## Gallus gallus LZIC (Protein LZIC)

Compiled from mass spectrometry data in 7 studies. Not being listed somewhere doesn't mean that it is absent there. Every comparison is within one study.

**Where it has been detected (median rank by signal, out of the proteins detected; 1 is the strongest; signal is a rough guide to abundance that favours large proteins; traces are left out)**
brain [rank 1600 of 6300 (1 study)]
DT40 cells [rank 1900 of 6100 (1 study)]
embryonic fibroblasts [rank 1300 of 2300 (1 study)]
liver [rank 3300 of 5300 (1 study)]
midbrain [rank 3500 of 5800 (1 study)]
bursa of Fabricius (Gallus gallus with Reticuloendotheliosis virus) [rank 3700 of 5600 (1 study)]

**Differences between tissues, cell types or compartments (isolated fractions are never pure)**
Gallus gallus embryo cells; migrasomes (collagen) vs cell body: 1.8-fold lower (n=3)
Gallus gallus embryo cells; migrasomes (trypsin) vs cell body: 2.1-fold lower (n=2)